## Nedd4 E3 ubiquitin-protein ligase NEDD4 in Mus musculus (entries 1 to 237 of 475)

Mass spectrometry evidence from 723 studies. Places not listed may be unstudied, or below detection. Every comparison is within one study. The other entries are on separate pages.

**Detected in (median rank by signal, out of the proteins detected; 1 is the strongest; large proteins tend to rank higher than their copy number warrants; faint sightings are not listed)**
cancer-associated fibroblasts: #55 of 5500 (1 study)
posterior presomitic mesoderm: #150 of 7400 (1 study)
embryo head: #160 of 7400 (1 study)
anterior presomitic mesoderm: #170 of 7500 (1 study)
somites: #180 of 7500 (1 study)
neocortex: #160 of 5100 (1 study)
NIH-3T3 cells: #160 of 4300 (9 studies, middle half 140 to 260)
retinal progenitor cells: #180 of 4700 (1 study)
C2C12 cells: #220 of 7200 (1 study)
head: #210 of 5800 (1 study)
skin fibroblasts: #200 of 5400 (1 study)
tail tendon: #140 of 2300 (1 study)
bEnd.3 cells: #220 of 5300 (2 studies, 210 to 230)
tenocytes: #240 of 6200 (1 study)
B16-F10 cells: #270 of 7400 (1 study)
lymph node fibroblastic reticular cells: #170 of 2800 (1 study)
lung fibroblasts: #270 of 7100 (1 study)
lens: #180 of 3100 (2 studies, 140 to 220)
lung adenocarcinoma cells: #250 of 5500 (1 study)
fibroblasts: #300 of 6400 (2 studies, 150 to 460)
muscle satellite cells: #200 of 2700 (1 study)
blood basophils: #240 of 3700 (1 study)
calvarial osteoblasts: #290 of 4800 (1 study)
embryonic fibroblasts: #290 of 4800 (26 studies, middle half 190 to 400)
cardiac outflow tract: #340 of 6200 (1 study)
dorsal root ganglion: #390 of 7900 (3 studies, 320 to 1400)
embryo: #330 of 5700 (1 study)
CLU177 cells: #300 of 4100 (1 study)
pericytes: #340 of 5000 (1 study)
lung tumor-derived cells: #200 of 1800 (1 study)
B16 cells: #360 of 5600 (1 study)
neuroblastoma tumor: #440 of 8200 (2 studies, 330 to 560)
cardiac endothelial cells: #230 of 2100 (1 study)
LLC cells: #380 of 5500 (1 study)
iKras PDAC cells: #370 of 5100 (1 study)
Ba/F3 cells: #390 of 4900 (3 studies, 310 to 420)
gonadal adipose tissue: #440 of 6400 (1 study)
embryonic stem cells: #390 of 4900 (26 studies, middle half 280 to 460)
alveolar type 2 cells: #340 of 3700 (1 study)
Pfa1 cells: #360 of 4100 (1 study)
nucleus pulposus: #370 of 4300 (1 study)
back skin: #350 of 3600 (1 study)
pancreatic epithelial cells: #420 of 5400 (1 study)
CGR8 cells: #450 of 6000 (1 study)
C2C12 myoblasts: #240 of 1700 (1 study)
TtT/GF cells: #260 of 2000 (1 study)
pancreatic cancer cells: #500 of 7100 (1 study)
gastruloids: #420 of 5000 (1 study)
MH22a cells: #470 of 6300 (1 study)
ovary: #500 of 6900 (2 studies, 470 to 530)
intestinal smooth muscle: #190 of 960 (1 study)
cortical astrocytes: #390 of 3900 (2 studies, 230 to 550)
embryonic heart ventricle: #140 of 500 (1 study)
neural progenitor cells: #310 of 2400 (3 studies, 58 to 610)
KPK cells: #390 of 3700 (1 study)
reprogrammed hepatocytes: #410 of 3800 (1 study)
NCU10K cells: #400 of 3600 (1 study)
cortical thymic epithelial cells: #370 of 2900 (1 study)
spinal cord neural stem cells: #500 of 5400 (1 study)
intestinal crypt (Paneth cell-enriched): #220 of 1000 (1 study)
neural stem cells: #420 of 3600 (4 studies, 170 to 1200)
subcutaneous white adipose tissue: #560 of 6100 (3 studies, 490 to 1200)
blood progenitor cells: #650 of 8300 (1 study)
LM3 cells: #540 of 5800 (1 study)
MPC3 cells: #360 of 2500 (1 study)
RIL-175 cells: #320 of 1900 (1 study)
Y1 cells: #430 of 3400 (1 study)
kidney medullary cells: #480 of 4200 (1 study)
mast cells: #610 of 6600 (1 study)
diaphragm: #590 of 6100 (1 study)
glomeruli: #750 of 9700 (1 study)
cortical neurons (Mus musculus with West Nile virus): #550 of 4800 (1 study)
pluripotent stem cells: #660 of 7000 (1 study)
KP-1 cells: #490 of 3600 (1 study)
cortical projection neurons: #310 of 1400 (1 study)
subcutaneous adipose tissue: #640 of 6200 (2 studies, 300 to 980)
lung tumor: #610 of 5500 (1 study)
forepaw: #490 of 3500 (1 study)
gonadal white adipocytes: #730 of 7600 (1 study)
3T3-L1 adipocytes: #450 of 3000 (1 study)
cortical cultures: #430 of 2700 (2 studies, 220 to 640)
podocytes: #620 of 5500 (2 studies, 340 to 910)
pulmonary artery smooth muscle cells: #400 of 2200 (1 study)
primary myoblasts: #630 of 5000 (2 studies, 600 to 650)
small cell lung cancer cells: #670 of 5700 (1 study)
thoracic aorta: #600 of 4400 (2 studies, 560 to 630)
muscle stem cells: #690 of 5900 (2 studies, 390 to 990)
NSC-34 cells: #720 of 6300 (1 study)
peritoneal mast cells: #620 of 4700 (1 study)
stomach: #810 of 7700 (3 studies, 640 to 1400)
aortic root: #460 of 2400 (1 study)
embryonic cerebral cortex: #730 of 6200 (2 studies, 540 to 920)
epididymal white adipose tissue: #640 of 4800 (5 studies, 420 to 880)
paw skin: #780 of 6900 (2 studies, 480 to 1100)
pancreatic cancer organoids: #680 of 5100 (1 study)
preCFU-E bone marrow progenitors: #630 of 4400 (1 study)
liver endothelial cells: #610 of 4100 (1 study)
AML12 cells: #620 of 4100 (3 studies, 320 to 730)
visceral adipose tissue: #790 of 6300 (2 studies, 330 to 1200)
inhibitory forebrain neurons: #620 of 3800 (1 study)
spermatocytes: #860 of 7000 (1 study)
muscle: #610 of 3500 (2 studies, 480 to 740)
aortic arch: #460 of 1900 (2 studies, 230 to 690)
Pfa1 embryonic fibroblasts: #460 of 1900 (1 study)
neural retina: #830 of 6200 (2 studies, 800 to 870)
spleen: #860 of 6600 (11 studies, middle half 640 to 1600)
aorta: #560 of 2800 (6 studies, 250 to 1100)
forebrain: #940 of 7600 (1 study)
sciatic nerve: #820 of 5500 (6 studies, 160 to 1600)
adipose tissue: #900 of 6500 (1 study)
peripheral nerve: #610 of 2900 (1 study)
ear dermis: #500 of 2000 (1 study)
CT26 cells: #520 of 2100 (1 study)
pancreas: #940 of 7000 (3 studies, 340 to 1000)
large intestine: #970 of 7300 (1 study)
Paneth cells (Mus musculus with Salmonella enterica): #770 of 4600 (1 study)
back skin dermis: #500 of 1900 (1 study)
lung: #870 of 5700 (18 studies, middle half 640 to 1200)
Paneth cells: #780 of 4600 (1 study)
cardiomyocytes: #720 of 3900 (2 studies, 570 to 870)
Hoxb8-FL cells: #590 of 2600 (1 study)
spinal cord stem cell cultures: #820 of 4900 (1 study)
cornea: #390 of 1100 (1 study)
sublingual gland: #730 of 3900 (1 study)
hippocampal neurons: #1100 of 8000 (1 study)
submandibular gland: #760 of 3900 (1 study)
spermatogonia: #960 of 5900 (2 studies, 800 to 1100)
mesangial cells: #760 of 3500 (1 study)
colon (Mus musculus with Citrobacter rodentium): #890 of 4700 (1 study)
blood plasma: #640 of 2400 (1 study)
ML-1 cells: #1100 of 7000 (1 study)
hepatocellular carcinoma tumor: #440 of 1100 (1 study)
liver sinusoidal endothelial cells: #1100 of 6500 (1 study)
hematopoietic progenitor cells: #1100 of 6600 (1 study)
kidney glomerulus: #1200 of 8800 (1 study)
cortical neurons: #940 of 4900 (9 studies, middle half 590 to 1300)
Hoxb8 progenitor cells: #940 of 4800 (1 study)
ileum: #850 of 3800 (2 studies, 510 to 1200)
cecum: #900 of 4200 (1 study)
skin: #710 of 2600 (4 studies, 610 to 1200)
jejunum: #1000 of 5400 (3 studies, 950 to 1700)
right atrium: #1100 of 5500 (2 studies)
gonadal white adipose tissue: #470 of 1000 (1 study)
IMG microglial cells: #1300 of 7700 (2 studies, 1000 to 1600)
muscle-tendon junction: #860 of 3400 (1 study)
preMegE bone marrow progenitors: #960 of 4200 (1 study)
E0771 cells: #1200 of 6000 (1 study)
left atrium: #1100 of 5300 (2 studies, 1000 to 1100)
MEF cells: #1100 of 5100 (1 study)
soleus muscle: #1000 of 4200 (7 studies, 580 to 1200)
glomerulus: #1100 of 5100 (4 studies, 850 to 1600)
proximal colon: #1200 of 5900 (1 study)
distal colon: #1200 of 6000 (1 study)
colon: #910 of 3300 (12 studies, middle half 780 to 1100)
midbrain: #1100 of 5100 (1 study)
mammary tumor cells: #830 of 2800 (2 studies, 560 to 1100)
small mesenteric artery: #520 of 1100 (1 study)
glomerular endothelial cells: #1000 of 4000 (1 study)
middle cerebral artery: #540 of 1100 (1 study)
mIMCD-3 cells: #1200 of 5100 (2 studies, 1100 to 1300)
retina: #930 of 3100 (15 studies, middle half 620 to 1100)
MIN6 cells: #1300 of 5600 (2 studies, 830 to 1700)
thymus: #1500 of 7800 (3 studies, 1300 to 1800)
hematopoietic stem cells: #670 of 1500 (3 studies, 660 to 790)
cytotoxic T cells: #1400 of 6600 (5 studies, 1100 to 2600)
hippocampal slice culture: #720 of 1800 (1 study)
cortico-hippocampal neurons: #1100 of 3800 (1 study)
small intestine: #1300 of 6000 (2 studies, 960 to 1700)
tendon: #960 of 3000 (2 studies, 710 to 1200)
left ventricle: #1200 of 4700 (6 studies, 1100 to 1800)
primary neurons: #1700 of 9200 (1 study)
brown adipose tissue: #1200 of 4300 (11 studies, middle half 1000 to 1300)
gastric epithelial cells: #1200 of 4400 (1 study)
lineage-negative bone marrow cells: #1200 of 4000 (1 study)
intestinal organoids: #1200 of 4600 (3 studies, 760 to 1300)
heart left ventricle: #980 of 2900 (7 studies, 370 to 1000)
cochlea: #710 of 1500 (1 study)
superior mesenteric artery: #930 of 2400 (1 study)
heart: #1100 of 3700 (32 studies, middle half 940 to 1400)
intestinal crypts: #1200 of 3800 (2 studies, 880 to 1400)
cortical cultures (Mus musculus with Human alphaherpesvirus 1): #1200 of 4100 (1 study)
right ventricle: #1300 of 4800 (4 studies, 1100 to 1800)
rectus femoris muscle: #1000 of 2700 (1 study)
hepatoma cells: #1800 of 8600 (1 study)
blood myeloid cells: #1500 of 6000 (1 study)
lacrimal gland: #760 of 1500 (1 study)
gastrocnemius muscle: #1200 of 3400 (5 studies, 910 to 1500)
bone marrow: #1400 of 4400 (4 studies, 790 to 1500)
skeletal muscle: #1200 of 3300 (15 studies, middle half 840 to 1300)
quadriceps muscle: #1100 of 3100 (3 studies, 940 to 1900)
thalamus: #1900 of 8800 (1 study)
extensor digitorum longus muscle: #1200 of 3400 (2 studies, 1000 to 1400)
hypothalamus: #1600 of 6200 (6 studies, 1000 to 2700)
testis: #1500 of 5500 (8 studies, middle half 1400 to 1800)
fetal liver HSPCs: #1300 of 3800 (1 study)
cerebrospinal fluid: #1100 of 2800 (1 study)
pancreatic islets: #1600 of 5900 (5 studies, 1300 to 2000)
brain: #1500 of 5100 (39 studies, middle half 1000 to 1800)
femur: #1700 of 6200 (1 study)
C2C12 myotubes: #1300 of 3700 (4 studies, 650 to 1600)
kidney: #1600 of 5200 (23 studies, middle half 1200 to 1800)
forearm bone: #1800 of 6400 (1 study)
trachea: #740 of 1100 (1 study)
tibialis anterior muscle: #980 of 2000 (3 studies, 790 to 1200)
liver: #1600 of 5100 (78 studies, middle half 1200 to 1800)
EpH4 cells: #940 of 1800 (1 study)
pre-B cells: #1200 of 3100 (1 study)
brain endothelial cells: #1500 of 4300 (5 studies, 1100 to 1900)
natural killer cells: #1500 of 4600 (2 studies, 1100 to 2000)
mixed forebrain culture: #1300 of 3300 (1 study)
striatum: #1700 of 5700 (7 studies, 1000 to 2600)
GT1-7 cells: #1400 of 3700 (1 study)
triceps brachii muscle: #1000 of 2000 (1 study)
flexor digitorum brevis muscle: #930 of 1700 (1 study)
dentate gyrus: #1600 of 4700 (1 study)
lens fiber cells: #1100 of 2300 (1 study)
hepatocytes: #1500 of 3900 (5 studies, 760 to 4200)
heart infarct border zone: #1300 of 2900 (1 study)
cerebral cortex: #1600 of 4800 (14 studies, middle half 1200 to 1900)
nucleus accumbens: #1700 of 5400 (1 study)
intestine: #1900 of 6000 (4 studies, 1200 to 3000)
pelvis: #1900 of 6100 (1 study)
kidney (Mus musculus with Mouse kidney parvovirus): #1100 of 2100 (1 study)
colon epithelial cells: #1700 of 4700 (5 studies, 380 to 3000)
forebrain excitatory neurons: #1700 of 4700 (1 study)
dentate gyrus granule cell layer: #1500 of 3700 (1 study)
astrocytes: #2000 of 6800 (2 studies, 1800 to 2300)
kidney tubules: #1900 of 6100 (2 studies, 1700 to 2100)
cerebellum: #1700 of 4500 (10 studies, middle half 1300 to 1900)
LSK hematopoietic stem and progenitor cells: #980 of 1500 (1 study)
primary hepatocytes: #1800 of 4900 (2 studies, 1700 to 1800)
prostate: #1400 of 3100 (2 studies)
corpus callosum: #1800 of 5100 (2 studies, 1700 to 2000)
γδT17 cells: #2000 of 6100 (1 study)
calvaria: #1700 of 4600 (1 study)
prefrontal cortex: #1900 of 5600 (4 studies, 1200 to 2300)
spinal cord: #1500 of 3300 (5 studies, 1100 to 2100)